**VTN, Vitronectin in Bos taurus**

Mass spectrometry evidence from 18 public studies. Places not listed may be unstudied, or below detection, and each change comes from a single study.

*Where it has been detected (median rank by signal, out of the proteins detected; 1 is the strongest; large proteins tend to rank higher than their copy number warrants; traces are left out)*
embryo [no. 92 of 1700 (1 study)]
blood plasma [no. 56 of 220 (2 studies, 51 to 61)]
cumulus cells [no. 230 of 2100 (1 study)]
oocytes [no. 140 of 560 (1 study)]
submandibular gland [no. 480 of 3100 (1 study)]
vitreous humor [no. 310 of 1200 (1 study)]
corpus luteum [no. 530 of 1700 (1 study)]
testis [no. 1400 of 4400 (1 study)]
kidney [no. 1800 of 5200 (1 study)]
rumen epithelium [no. 1700 of 3000 (1 study)]
arcuate nucleus [no. 2300 of 4300 (1 study)]

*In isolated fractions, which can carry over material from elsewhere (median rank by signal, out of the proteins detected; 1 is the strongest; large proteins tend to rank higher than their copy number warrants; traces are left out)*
blood serum, filter-retained particles [no. 8 of 1100 (1 study)]
bone, guanidine HCl extract [no. 28 of 620 (1 study)]
bone, hydroxylamine extract [no. 27 of 410 (1 study)]
bone, hydroxylamine extract of residue [no. 23 of 290 (1 study)]
oviduct, decellularized extracellular matrix [no. 74 of 2500 (1 study)]
ovarian medulla, decellularized extracellular matrix [no. 86 of 2200 (1 study)]
ovarian cortex, decellularized extracellular matrix [no. 89 of 1900 (1 study)]
endometrium, decellularized extracellular matrix [no. 180 of 1900 (1 study)]
uterine fluid, extracellular vesicles [no. 240 of 1600 (2 studies, 170 to 310)]
heart, mitochondria [no. 960 of 3500 (1 study)]

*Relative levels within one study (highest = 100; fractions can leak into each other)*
oviduct decellularized extracellular matrix 100, ovarian medulla decellularized extracellular matrix 91, ovarian cortex decellularized extracellular matrix 85, endometrium decellularized extracellular matrix 30

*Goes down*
corpus luteum of German Fleckvieh dairy cows | estrous cycle day 8-12 vs day 5-7 | 2.4-fold (n=8)

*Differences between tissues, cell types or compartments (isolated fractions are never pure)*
Bos taurus decellularized extracellular matrix | endometrium vs oviduct | 2.6-fold lower (n=10)